**ZEAMMB73_Zm00001d049683 – L-gulonolactone oxidase, Zea mays [K7U1M0]**

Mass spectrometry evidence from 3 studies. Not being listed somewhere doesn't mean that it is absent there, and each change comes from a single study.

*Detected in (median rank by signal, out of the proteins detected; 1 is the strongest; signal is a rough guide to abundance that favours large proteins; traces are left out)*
* root	#900 of 2200 (3 studies, 580 to 2000)

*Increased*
* roots of greenhouse-grown maize plants inoculated with Andropogon virginicus soil rhizobiota | live vs autoclaved Andropogon inoculum, both under drought | 3× (n=3)
* roots of greenhouse-grown maize plants inoculated with Andropogon virginicus soil rhizobiota | live vs autoclaved Andropogon inoculum, both under ambient moisture | 4.4× (n=3)